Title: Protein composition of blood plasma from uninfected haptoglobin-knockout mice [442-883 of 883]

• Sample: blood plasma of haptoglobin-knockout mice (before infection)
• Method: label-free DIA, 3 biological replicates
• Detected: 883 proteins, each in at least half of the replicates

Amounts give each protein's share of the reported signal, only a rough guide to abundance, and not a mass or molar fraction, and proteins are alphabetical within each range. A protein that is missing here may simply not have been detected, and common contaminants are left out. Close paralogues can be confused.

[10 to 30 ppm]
• Adgrf5
• Adk
• Calr
• Ces3a
• Chit1
• Col6a1
• Ctbs
• Dhrs11
• Dstn
• Eno1
• Gpi
• Grn
• Hint1
• Hmgb2
• Hspe1
• Icoslg
• Ighv1-4
• Ighv1-5
• Ighv1-78
• Igkv13-84
• Igkv4-57
• Igkv9-124
• Olfm1
• Pcdh12
• Pdia3
• Pgam2
• Psmb3
• Psmb5
• Sell
• Serpinb1a
• Tagln2
• Timp2
• Txnl1

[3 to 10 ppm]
• A1bg
• Abracl
• Actn1
• Actn4
• Actr2
• Actr3
• Adamtsl4
• Adgre5
• Adh1
• Akr1a1
• Akr1b1
• Alad
• Aldh9a1
• Angptl3
• Angptl6
• Ank1
• Anp32a/Anp32c
• Anpep
• Antxr2
• Anxa1
• Anxa2
• Anxa5
• Apeh
• Arhgdia
• Arhgdib
• Asl
• Aspn
• Atp5f1a
• Atp5f1b
• Atp6v1a
• Axl
• B4galnt1
• B4gat1
• Blmh
• Blvra
• Bmp1
• Ca3
• Cand1
• Cap1
• Capg
• Capn1
• Capn2
• Capns1
• Capza2
• Cbr1
• Ccl8
• Cct2
• Cct4
• Cct5
• Cct7
• Cct8
• Cd109
• Cd14
• Cd248
• Cdc42
• Ceacam1
• Ces2c
• Cgref1
• Chga
• Clec4f
• Clta
• Cmpk1
• Cndp2
• Col18a1
• Col5a1
• Col5a2
• Coro1a
• Cotl1
• Creg1
• Crisp1
• Csf1
• Cstb
• Ctrb1
• Ctrl
• Ctsl
• Cyb5a
• Cycs
• Dars1
• Dcn
• Ddx39a/Ddx39b
• Dnpep
• Dpp4
• Dsc2
• Dsp
• Eef1d
• Eef1g
• Eif2s1
• Eif5
• Elob
• Enpep
• Epb41
• Erap1
• Erp44
• Esd
• Ext1
• Ext2
• Fah
• Fasn
• Fcgbpl1
• Fermt3
• Fgl1
• Fgl2
• Fh
• Flna
• Fth1
• Ftl1
• Fubp1
• Fuca1
• Fus
• G6pdx
• Ganab
• Gclc
• Gdi1
• Glud1
• Gm2a
• Gnb1
• Gnpda1
• Gnptg
• Got1
• Gpx4
• Gsr
• Gstm1
• Gstm2
• Gsto1
• Gstp1
• Hagh
• Hexb
• Hmbs
• Hnrnpa3
• Hnrnpab
• Hnrnpk
• Hp
• Hsp90aa1
• Hspg2
• Icam2
• Idh1
• Ifi30
• Igf2r
• Igfbp2
• Igfbp6
• Ighv1-43
• Ighv1-47
• Ighv1-50
• Ighv1-76
• Ighv1-81
• Ighv1-9
• Ighv13-2
• Ighv2-9-1
• Ighv5-12
• Ighv5-16
• Ighv5-4
• Ighv5-9-1
• Ighv8-8
• Igkv3-2
• Igkv4-63
• Igkv6-13
• Igkv8-19
• Il2rg
• Impa1
• Itgb1
• Itgb2
• Kctd12
• Klk1
• L1cam
• Lamb1
• Lamp1
• Lamp2
• Ldhb
• Lgals3bp
• Lman2
• Loxl1
• Lrp1
• Lrrn4
• Lta4h
• Macroh2a1
• Man2b2
• Mcam
• Mdh2
• Me1
• Mertk
• Met
• Minpp1
• Mmp19
• Mrc1
• Msln
• Mthfd1
• Naca
• Nap1l1
• Ncl
• Neo1
• Nid1
• Notch2
• Nt5c3a
• Oaf
• Ola1
• Otub1
• Ig kappa chain V-III region PC 7043 (P01665)
• MLV-related proviral Env polyprotein (P10404)
• P4hb
• Pa2g4
• Pabpc1
• Pafah1b2
• Pcbp1
• Pcsk9
• Pdgfra
• Pecam1
• Pfkl
• Pgam1
• Pgd
• Pgls
• Pgm2
• Pklr
• Pla1a
• Plek
• Plod1
• Pls3
• Pm20d1
• Pmel
• Ppa1
• Ppib
• Ppp2cb/Ppp2ca
• Ppp2r1a
• Prg4
• Prkcsh
• Psmb10
• Psmb8
• Psmd2
• Psme1
• Ptgds
• Ptpa
• Ptprf
• Ptprg
• Pygm
• Rab11b
• Rab5c
• Reln
• Rhoa
• Rida
• Rnh1
• Rpl7a
• Rplp2
• Rps12
• Rps17
• Rps18
• Rps20
• Rps21
• Rps3
• Rps3a
• Rps4x
• Saa2
• Serpinb6
• Set
• Sgsh
• Skp1
• Slc25a5
• Snca
• Spint1
• Spp1
• Sptb
• Sri
• Srm
• Stip1
• Stom
• Svep1
• Taldo1
• Tb11.v5.0543
• Tb11.v5.1059
• Tb927.11.13020
• Tcp1
• Tnxb
• Tpm2
• Tpm4
• Try5/Try4
• Tubb1
• Tubb2a
• Tubb4b
• Uba1
• Ube2d3/Ube2d2
• Ube2l3
• Umod
• Uros
• Usp14
• Usp5
• Vat1
• Vdac1
• Vnn1
• Ywhae
• Ywhah
• Ywhaq
• Ywhaz

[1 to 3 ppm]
• Acat2
• Adsl
• Ahnak
• Alyref/Alyref2
• Ang
• Arpc1b
• Arpc2
• B3GNT2
• Bgn
• Bin2
• Calm4
• Capzb
• Cct3
• Cct6a
• Cdh13
• Cdh17
• Clca3a1
• Cltc
• Csrp1
• Ctsa
• Cytl1
• Dag1
• Dpysl2
• Ehd1
• Fbln2
• Fbn1
• Fn3krp
• Hnrnpd
• Hnrnpu
• Hprt1
• Hspb1
• Hspd1
• Ighv1-54
• Ighv1-59
• Ighv1-66
• Ighv1-77
• Ighv7-4
• Ighv9-1
• Igkv4-68
• Igkv4-70
• Igkv4-72
• Inhbc
• Ipo5
• Itga2
• Itgam
• Jup
• Khsrp
• Lgals3
• Lpl
• Mapre1
• Mif
• Mmp9
• Mpo
• Myl1
• Myoc
• Naprt
• Npm1
• Ig kappa chain V-II region 2S1.3 (P01629)
• Pafah1b1
• Pam
• Parvb
• Pdcd5
• Pdcd6ip
• Pdia6
• Pgm1
• Pgm3
• Phgdh
• Pkhd1l1
• Ppp1ca
• Prdx5
• Psat1
• Psmb9
• Psmc2
• Ptbp1
• Ptprm
• Rad23b
• Rarres2
• Retn
• Rnpep
• Rpl12
• Rpl17
• Rplp0
• Rps19
• Rps25
• Sema4b
• Serpinb5
• Serpine2
• Sfn
• Sh3bgrl3
• Sirpa
• Spta1
• St13
• Tagln
• Tgm2
• Tpm1
• Tpm3-rs7
• Ube2o
• Urod
• Wars1
• Ywhab

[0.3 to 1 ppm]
• Bhmt
• Cd84
• Ckm
• Clic4
• Cyrib
• Ezr
• Gmfb
• Hyou1
• Ighv5-15
• Isoc1
• Lepr
• Lims1
• Man2a1
• Ig heavy chain V region AC38 205.12 (P06330)
• Ppp1r7
• Rps2
• Ugdh

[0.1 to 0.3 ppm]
• Pvalb
• Stfa1